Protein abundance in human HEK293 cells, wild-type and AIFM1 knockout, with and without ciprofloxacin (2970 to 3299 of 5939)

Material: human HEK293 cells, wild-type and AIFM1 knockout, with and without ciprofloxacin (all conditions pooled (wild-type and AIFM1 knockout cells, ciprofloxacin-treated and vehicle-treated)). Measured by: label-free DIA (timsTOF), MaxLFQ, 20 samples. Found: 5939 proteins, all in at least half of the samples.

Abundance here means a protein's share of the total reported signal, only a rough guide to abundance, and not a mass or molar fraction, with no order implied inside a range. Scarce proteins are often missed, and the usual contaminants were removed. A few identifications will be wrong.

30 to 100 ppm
gene	protein id	protein name
AACS	Q86V21	Acetoacetyl-CoA synthetase
ABHD16A	O95870	Phosphatidylserine lipase ABHD16A
ABI2	Q9NYB9	Abl interactor 2
ACYP1	P07311	Acylphosphatase-1
ADO	Q96SZ5	2-aminoethanethiol dioxygenase
AEBP2	Q6ZN18	Zinc finger protein AEBP2
AGAP3	Q96P47	Arf-GAP with GTPase, ANK repeat and PH domain-containing protein 3
AGPAT3	Q9NRZ7	1-acyl-sn-glycerol-3-phosphate acyltransferase gamma
AGTPBP1	Q9UPW5	Cytosolic carboxypeptidase 1
AKT3	Q9Y243	RAC-gamma serine/threonine-protein kinase
ALG13	Q9NP73	UDP-N-acetylglucosamine transferase subunit ALG13
ALG6	Q9Y672	Dolichyl pyrophosphate Man9GlcNAc2 alpha-1,3-glucosyltransferase
ALKBH8	Q96BT7	tRNA (carboxymethyluridine(34)-5-O)-methyltransferase ALKBH8
AMMECR1	Q9Y4X0	Nuclear protein AMMECR1
AP1S1	P61966	AP-1 complex subunit sigma-1A
AP3S2	P59780	AP-3 complex subunit sigma-2
APAF1	O14727	Apoptotic protease-activating factor 1
APP	P05067	Amyloid-beta precursor protein
ARFGEF2	Q9Y6D5	Brefeldin A-inhibited guanine nucleotide-exchange protein 2
ASAH1	Q13510	Acid ceramidase
ASB3	Q9Y575	Ankyrin repeat and SOCS box protein 3
ASB6	Q9NWX5	Ankyrin repeat and SOCS box protein 6
ASMTL	O95671	Probable bifunctional dTTP/UTP pyrophosphatase/methyltransferase protein
ATG101	Q9BSB4	Autophagy-related protein 101
ATG2A	Q2TAZ0	Autophagy-related protein 2 homolog A
ATG2B	Q96BY7	Autophagy-related protein 2 homolog B
ATG9A	Q7Z3C6	Autophagy-related protein 9A
ATP2C1	P98194	Calcium-transporting ATPase type 2C member 1
ATP9A	O75110	Probable phospholipid-transporting ATPase IIA
B3GAT3	O94766	Galactosylgalactosylxylosylprotein 3-beta-glucuronosyltransferase 3
BCKDK	O14874	Branched-chain alpha-ketoacid dehydrogenase kinase
BCOR	Q6W2J9	BCL-6 corepressor
BICD2	Q8TD16	Protein bicaudal D homolog 2
BIRC2	Q13490	Baculoviral IAP repeat-containing protein 2
BLTP3B	A0JNW5	Bridge-like lipid transfer protein family member 3B
BOD1L1	Q8NFC6	Biorientation of chromosomes in cell division protein 1-like 1
BORCS5	Q969J3	BLOC-1-related complex subunit 5
BRD3	Q15059	Bromodomain-containing protein 3
BRIX1	Q8TDN6	Ribosome biogenesis protein BRX1 homolog
BUD13	Q9BRD0	BUD13 homolog
C1orf226	A1L170	Uncharacterized protein C1orf226
CALCOCO1	Q9P1Z2	Calcium-binding and coiled-coil domain-containing protein 1
CAMK2G	Q13555	Calcium/calmodulin-dependent protein kinase type II subunit gamma
CARNMT1	Q8N4J0	Carnosine N-methyltransferase
CCDC124	Q96CT7	Coiled-coil domain-containing protein 124
CDC27	P30260	Cell division cycle protein 27 homolog
CDH2	P19022	Cadherin-2
CDK13	Q14004	Cyclin-dependent kinase 13
CDKN2AIP	Q9NXV6	CDKN2A-interacting protein
CEP290	O15078	Centrosomal protein of 290 kDa
CHD3	Q12873	Chromodomain-helicase-DNA-binding protein 3
CLASP1	Q7Z460	CLIP-associating protein 1
CLPP	Q16740	ATP-dependent Clp protease proteolytic subunit, mitochondrial
CNNM3	Q8NE01	Metal transporter CNNM3
COG3	Q96JB2	Conserved oligomeric Golgi complex subunit 3
COLGALT2	Q8IYK4	Procollagen galactosyltransferase 2
CPD	O75976	Carboxypeptidase D
CREB1	P16220	Cyclic AMP-responsive element-binding protein 1
CUL5	Q93034	Cullin-5
CWC27	Q6UX04	Spliceosome-associated protein CWC27 homolog
CYFIP2	Q96F07	Cytoplasmic FMR1-interacting protein 2
DAG1	Q14118	Dystroglycan 1
DDAH1	O94760	N(G),N(G)-dimethylarginine dimethylaminohydrolase 1
DDHD2	O94830	Triacylglycerol hydrolase DDHD2
DDRGK1	Q96HY6	DDRGK domain-containing protein 1
DDX11	Q96FC9	ATP-dependent DNA helicase DDX11
DDX41	Q9UJV9	Probable ATP-dependent RNA helicase DDX41
DGCR8	Q8WYQ5	Microprocessor complex subunit DGCR8
DGKH	Q86XP1	Diacylglycerol kinase eta
DIMT1	Q9UNQ2	Dimethyladenosine transferase
DIP2A	Q14689	Disco-interacting protein 2 homolog A
DOCK11	Q5JSL3	Dedicator of cytokinesis protein 11
DOLPP1	Q86YN1	Dolichyldiphosphatase 1
DPH2	Q9BQC3	2-(3-amino-3-carboxypropyl)histidine synthase subunit 2
DPP8	Q6V1X1	Dipeptidyl peptidase 8
DTL	Q9NZJ0	Denticleless protein homolog
EAPP	Q56P03	E2F-associated phosphoprotein
EBNA1BP2	Q99848	Probable rRNA-processing protein EBP2
ELMO2	Q96JJ3	Engulfment and cell motility protein 2
EP300	Q09472	Histone acetyltransferase p300
EPHA2	P29317	Ephrin type-A receptor 2
ERBIN	Q96RT1	Erbin
ERCC3	P19447	General transcription and DNA repair factor IIH helicase/translocase subunit XPB
ESF1	Q9H501	ESF1 homolog
EXD2	Q9NVH0	Exonuclease 3'-5' domain-containing protein 2
FAM133B/FAM133A	Q5BKY9	Protein FAM133B
FAM76B	Q5HYJ3	Protein FAM76B
FAM83H	Q6ZRV2	Protein FAM83H
FBLN1	P23142	Fibulin-1
FBXL12	Q9NXK8	F-box/LRR-repeat protein 12
FHOD1	Q9Y613	FH1/FH2 domain-containing protein 1
FLOT1	O75955	Flotillin-1
FNTB	P49356	Protein farnesyltransferase subunit beta
FOXC1	Q12948	Forkhead box protein C1
FOXO3	O43524	Forkhead box protein O3
FTSJ1	Q9UET6	tRNA (cytidine(32)/guanosine(34)-2'-O)-methyltransferase
FXN	Q16595	Frataxin, mitochondrial
FYCO1	Q9BQS8	FYVE and coiled-coil domain-containing protein 1
GAMT	Q14353	Guanidinoacetate N-methyltransferase
GCC2	Q8IWJ2	GRIP and coiled-coil domain-containing protein 2
GFUS	Q13630	GDP-L-fucose synthase
GINS4	Q9BRT9	DNA replication complex GINS protein SLD5
GLRX5	Q86SX6	Glutaredoxin-related protein 5, mitochondrial
GNPAT	O15228	Dihydroxyacetone phosphate acyltransferase
GPATCH4	Q5T3I0	G patch domain-containing protein 4
GPD1L	Q8N335	Glycerol-3-phosphate dehydrogenase 1-like protein
GPR89A/GPR89B	B7ZAQ6	Golgi pH regulator A
GPT2	Q8TD30	Alanine aminotransferase 2
GPX8	Q8TED1	Probable glutathione peroxidase 8
GSK3A	P49840	Glycogen synthase kinase-3 alpha
GTF3C4	Q9UKN8	General transcription factor 3C polypeptide 4
GTPBP10	A4D1E9	GTP-binding protein 10
GTPBP6	O43824	Putative GTP-binding protein 6
HACL1	Q9UJ83	2-hydroxyacyl-CoA lyase 1
HECTD3	Q5T447	E3 ubiquitin-protein ligase HECTD3
HIC2	Q96JB3	Hypermethylated in cancer 2 protein
HOOK1	Q9UJC3	Protein Hook homolog 1
ICMT	O60725	Protein-S-isoprenylcysteine O-methyltransferase
IFT140	Q96RY7	Intraflagellar transport protein 140 homolog
IFT52	Q9Y366	Intraflagellar transport protein 52 homolog
IFT56	A0AVF1	Intraflagellar transport protein 56
IMPA2	O14732	Inositol monophosphatase 2
INTS5	Q6P9B9	Integrator complex subunit 5
INTS6	Q9UL03	Integrator complex subunit 6
IP6K1	Q92551	Inositol hexakisphosphate kinase 1
IPO11	Q9UI26	Importin-11
ITCH	Q96J02	E3 ubiquitin-protein ligase Itchy homolog
KDELR1	P24390	ER lumen protein-retaining receptor 1
KDM1A	O60341	Lysine-specific histone demethylase 1A
KDM4A	O75164	Lysine-specific demethylase 4A
KDM8	Q8N371	Bifunctional peptidase and arginyl-hydroxylase JMJD5
KIF1B	O60333	Kinesin-like protein KIF1B
KIF3B	O15066	Kinesin-like protein KIF3B
KLHL11	Q9NVR0	Kelch-like protein 11
KLHL26	Q53HC5	Kelch-like protein 26
L3MBTL3	Q96JM7	Lethal(3)malignant brain tumor-like protein 3
LAMTOR2	Q9Y2Q5	Ragulator complex protein LAMTOR2
LCMT2	O60294	tRNA wybutosine-synthesizing protein 4
LEMD2	Q8NC56	LEM domain-containing protein 2
LENG8	Q96PV6	Leukocyte receptor cluster member 8
LRCH1	Q9Y2L9	Leucine-rich repeat and calponin homology domain-containing protein 1
LXN	Q9BS40	Latexin
MCCC1	Q96RQ3	Methylcrotonoyl-CoA carboxylase subunit alpha, mitochondrial
MECR	Q9BV79	Enoyl-[acyl-carrier-protein] reductase, mitochondrial
MED14	O60244	Mediator of RNA polymerase II transcription subunit 14
MESD	Q14696	LRP chaperone MESD
METAP1	P53582	Methionine aminopeptidase 1
METTL9	Q9H1A3	Protein-L-histidine N-pros-methyltransferase
MIS18A	Q9NYP9	Protein Mis18-alpha
MOCS2	O96007	Molybdopterin synthase catalytic subunit
MOXD1	Q6UVY6	DBH-like monooxygenase protein 1
MRPL23	Q16540	Large ribosomal subunit protein uL23m
MRPL3	P09001	Large ribosomal subunit protein uL3m
MRPL48	Q96GC5	Large ribosomal subunit protein mL48
MRPS16	Q9Y3D3	Small ribosomal subunit protein bS16m
MRPS25	P82663	Small ribosomal subunit protein mS25
MRPS26	Q9BYN8	Small ribosomal subunit protein mS26
MRPS7	Q9Y2R9	Small ribosomal subunit protein uS7m
MT-ND4	P03905	NADH-ubiquinone oxidoreductase chain 4
MTHFR	P42898	Methylenetetrahydrofolate reductase (NADPH)
MTMR2	Q13614	Phosphatidylinositol-3,5-bisphosphate 3-phosphatase MTMR2
MTPAP	Q9NVV4	Poly(A) RNA polymerase, mitochondrial
MYO1E	Q12965	Unconventional myosin-Ie
MYO5A	Q9Y4I1	Unconventional myosin-Va
NAT14	Q8WUY8	Probable N-acetyltransferase 14
NBAS	A2RRP1	NBAS subunit of NRZ tethering complex
NCEH1	Q6PIU2	Neutral cholesterol ester hydrolase 1
NCOR1	O75376	Nuclear receptor corepressor 1
NDRG1	Q92597	Protein NDRG1
NDUFB3	O43676	NADH dehydrogenase [ubiquinone] 1 beta subcomplex subunit 3
NDUFB4	O95168	NADH dehydrogenase [ubiquinone] 1 beta subcomplex subunit 4
NEDD1	Q8NHV4	Protein NEDD1
NEFM	P07197	Neurofilament medium polypeptide
NEK1	Q96PY6	Serine/threonine-protein kinase Nek1
NEK3	P51956	Serine/threonine-protein kinase Nek3
NEK7	Q8TDX7	Serine/threonine-protein kinase Nek7
NF1	P21359	Neurofibromin
NFYB	P25208	Nuclear transcription factor Y subunit beta
NHERF1	O14745	Na(+)/H(+) exchange regulatory cofactor NHE-RF1
NLN	Q9BYT8	Neurolysin, mitochondrial
NOL11	Q9H8H0	Nucleolar protein 11
NOP56	O00567	Nucleolar protein 56
NOP9	Q86U38	Nucleolar protein 9
NRBP1	Q9UHY1	Nuclear receptor-binding protein
NTMT1	Q9BV86	N-terminal Xaa-Pro-Lys N-methyltransferase 1
NUDT21	O43809	Cleavage and polyadenylation specificity factor subunit 5
NUP62	P37198	Nuclear pore glycoprotein p62
ORC5	O43913	Origin recognition complex subunit 5
OTUD4	Q01804	OTU domain-containing protein 4
PCCA	P05165	Propionyl-CoA carboxylase alpha chain, mitochondrial
PCID2	Q5JVF3	PCI domain-containing protein 2
PDAP1	Q13442	28 kDa heat- and acid-stable phosphoprotein
PDE4DIP	Q5VU43	Myomegalin
PDE6D	O43924	Retinal rod rhodopsin-sensitive cGMP 3',5'-cyclic phosphodiesterase subunit delta
PDIA5	Q14554	Protein disulfide-isomerase A5
PDK1	Q15118	[Pyruvate dehydrogenase (acetyl-transferring)] kinase isozyme 1, mitochondrial
PDS5A	Q29RF7	Sister chromatid cohesion protein PDS5 homolog A
PHF23	Q9BUL5	PHD finger protein 23
PHKA2	P46019	Phosphorylase b kinase regulatory subunit alpha, liver isoform
PHLDB2	Q86SQ0	Pleckstrin homology-like domain family B member 2
PICALM	Q13492	Phosphatidylinositol-binding clathrin assembly protein
PIK3R1	P27986	Phosphatidylinositol 3-kinase regulatory subunit alpha
PIK3R3	Q92569	Phosphatidylinositol 3-kinase regulatory subunit gamma
PIP5K1A	Q99755	Phosphatidylinositol 4-phosphate 5-kinase type-1 alpha
PLOD2	O00469	Procollagen-lysine,2-oxoglutarate 5-dioxygenase 2
PML	P29590	Protein PML
POLE3	Q9NRF9	DNA polymerase epsilon subunit 3
POLR1D	P0DPB6	DNA-directed RNA polymerases I and III subunit RPAC2
POLR2G	P62487	DNA-directed RNA polymerase II subunit RPB7
POLR3E	Q9NVU0	DNA-directed RNA polymerase III subunit RPC5
POLR3G	O15318	DNA-directed RNA polymerase III subunit RPC7
POLR3H	Q9Y535	DNA-directed RNA polymerase III subunit RPC8
PPIC	P45877	Peptidyl-prolyl cis-trans isomerase C
PPIL3	Q9H2H8	Peptidyl-prolyl cis-trans isomerase-like 3
PPOX	P50336	Protoporphyrinogen oxidase
PPP1R7	Q15435	Protein phosphatase 1 regulatory subunit 7
PPP2R5D	Q14738	Serine/threonine-protein phosphatase 2A 56 kDa regulatory subunit delta isoform
PPT1	P50897	Palmitoyl-protein thioesterase 1
PRIM2	P49643	DNA primase large subunit
PRKD1	Q15139	Serine/threonine-protein kinase D1
PRMT9	Q6P2P2	Protein arginine N-methyltransferase 9
PRUNE1	Q86TP1	Exopolyphosphatase PRUNE1
PTPN2	P17706	Tyrosine-protein phosphatase non-receptor type 2
PTPN23	Q9H3S7	Tyrosine-protein phosphatase non-receptor type 23
PYCR1	P32322	Pyrroline-5-carboxylate reductase 1, mitochondrial
Q6ZSR9	Q6ZSR9	Uncharacterized protein FLJ45252
QSOX2	Q6ZRP7	Sulfhydryl oxidase 2
RAB12	Q6IQ22	Ras-related protein Rab-12
RALGAPA1	Q6GYQ0	Ral GTPase-activating protein subunit alpha-1
RAMAC	Q9BTL3	RNA guanine-N7 methyltransferase activating subunit
RARS2	Q5T160	Probable arginine--tRNA ligase, mitochondrial
RB1	P06400	Retinoblastoma-associated protein
RBM23	Q86U06	Probable RNA-binding protein 23
RBM41	Q96IZ5	RNA-binding protein 41
RBP1	P09455	Retinol-binding protein 1
RDH14	Q9HBH5	Retinol dehydrogenase 14
RER1	O15258	Protein RER1
RETSAT	Q6NUM9	All-trans-retinol 13,14-reductase
REXO2	Q9Y3B8	Oligoribonuclease, mitochondrial
RICTOR	Q6R327	Rapamycin-insensitive companion of mTOR
RINT1	Q6NUQ1	RAD50-interacting protein 1
RIOX2	Q8IUF8	Ribosomal oxygenase 2
RIPK1	Q13546	Receptor-interacting serine/threonine-protein kinase 1
RNF2	Q99496	E3 ubiquitin-protein ligase RING2
RNF25	Q96BH1	E3 ubiquitin-protein ligase RNF25
RNGTT	O60942	mRNA-capping enzyme
ROBO1	Q9Y6N7	Roundabout homolog 1
RPS6KA1	Q15418	Ribosomal protein S6 kinase alpha-1
RRAGA	Q7L523	Ras-related GTP-binding protein A
RSL1D1	O76021	Ribosomal L1 domain-containing protein 1
RUFY2	Q8WXA3	RUN and FYVE domain-containing protein 2
RWDD4	Q6NW29	RWD domain-containing protein 4
SAV1	Q9H4B6	Protein salvador homolog 1
SDAD1	Q9NVU7	Protein SDA1 homolog
SDC2	P34741	Syndecan-2
SDF4	Q9BRK5	45 kDa calcium-binding protein
SEC24B	O95487	Protein transport protein Sec24B
SEC61B	P60468	Protein transport protein Sec61 subunit beta
SENP6	Q9GZR1	Sentrin-specific protease 6
SF1	Q15637	Splicing factor 1
SFSWAP	Q12872	Splicing factor, suppressor of white-apricot homolog
SFXN2	Q96NB2	Sideroflexin-2
SHCBP1	Q8NEM2	SHC SH2 domain-binding protein 1
SIRT2	Q8IXJ6	NAD-dependent protein deacetylase sirtuin-2
SLC12A4	Q9UP95	Solute carrier family 12 member 4
SLC25A21	Q9BQT8	Mitochondrial 2-oxodicarboxylate carrier
SLC39A6	Q13433	Zinc transporter ZIP6
SLC4A7	Q9Y6M7	Sodium bicarbonate cotransporter 3
SLC5A6	Q9Y289	Sodium-dependent multivitamin transporter
SLC7A6OS	Q96CW6	Probable RNA polymerase II nuclear localization protein SLC7A6OS
SLX9	Q9NSI2	Ribosome biogenesis protein SLX9 homolog
SMG7	Q92540	Nonsense-mediated mRNA decay factor SMG7
SMG8	Q8ND04	Nonsense-mediated mRNA decay factor SMG8
SMPD4	Q9NXE4	Sphingomyelin phosphodiesterase 4
SNCA	P37840	Alpha-synuclein
SNX24	Q9Y343	Sorting nexin-24
SNX3	O60493	Sorting nexin-3
SORT1	Q99523	Sortilin
SPAG5	Q96R06	Sperm-associated antigen 5
SPC24	Q8NBT2	Kinetochore protein Spc24
SPG21	Q9NZD8	Maspardin
SRCAP	Q6ZRS2	Helicase SRCAP
SRPK2	P78362	SRSF protein kinase 2
STAM2	O75886	Signal transducing adapter molecule 2
STXBP4	Q6ZWJ1	Syntaxin-binding protein 4
SUOX	P51687	Sulfite oxidase, mitochondrial
SYNJ2	O15056	Synaptojanin-2
TAF5L	O75529	TAF5-like RNA polymerase II p300/CBP-associated factor-associated factor 65 kDa subunit 5L
TBPL1	P62380	TATA box-binding protein-like 1
TERF2	Q15554	Telomeric repeat-binding factor 2
TIMELESS	Q9UNS1	Protein timeless homolog
TIMMDC1	Q9NPL8	Complex I assembly factor TIMMDC1, mitochondrial
TLK1	Q9UKI8	Serine/threonine-protein kinase tousled-like 1
TMED1	Q13445	Transmembrane emp24 domain-containing protein 1
TMED8	Q6PL24	Protein TMED8
TMEM131L	A2VDJ0	Transmembrane protein 131-like
TMEM165	Q9HC07	Putative divalent cation/proton antiporter TMEM165
TOM1	O60784	Target of Myb1 membrane trafficking protein
TOP3B	O95985	DNA topoisomerase 3-beta-1
TPMT	P51580	Thiopurine S-methyltransferase
TRAF6	Q9Y4K3	TNF receptor-associated factor 6
TRAPPC1	Q9Y5R8	Trafficking protein particle complex subunit 1
TRIM33	Q9UPN9	E3 ubiquitin-protein ligase TRIM33
TRIM9	Q9C026	E3 ubiquitin-protein ligase TRIM9
TRMT112	Q9UI30	Multifunctional methyltransferase subunit TRM112-like protein
TSG101	Q99816	Tumor susceptibility gene 101 protein
TSN	Q15631	Translin
TTC1	Q99614	Tetratricopeptide repeat protein 1
TUBGCP6	Q96RT7	Gamma-tubulin complex component 6
TUSC2	O75896	Tumor suppressor candidate 2
UACA	Q9BZF9	Uveal autoantigen with coiled-coil domains and ankyrin repeats
UHRF1	Q96T88	E3 ubiquitin-protein ligase UHRF1
USP46	P62068	Ubiquitin carboxyl-terminal hydrolase 46
UTP4	Q969X6	U3 small nucleolar RNA-associated protein 4 homolog
VASP	P50552	Vasodilator-stimulated phosphoprotein
VPS13D	Q5THJ4	Intermembrane lipid transfer protein VPS13D
VPS18	Q9P253	Vacuolar protein sorting-associated protein 18 homolog
VTA1	Q9NP79	Vacuolar protein sorting-associated protein VTA1 homolog
WASHC5	Q12768	WASH complex subunit 5
WBP4	O75554	WW domain-binding protein 4
WDR7	Q9Y4E6	WD repeat-containing protein 7
WRAP53	Q9BUR4	Telomerase Cajal body protein 1
XRCC3	O43542	DNA repair protein XRCC3
YIPF3	Q9GZM5	Protein YIPF3
ZGPAT	Q8N5A5	Zinc finger CCCH-type with G patch domain-containing protein
ZMAT2	Q96NC0	Zinc finger matrin-type protein 2
ZMYM2	Q9UBW7	Zinc finger MYM-type protein 2
ZNF143	P52747	Zinc finger protein 143
ZWILCH	Q9H900	Protein zwilch homolog
ZZEF1	O43149	Zinc finger ZZ-type and EF-hand domain-containing protein 1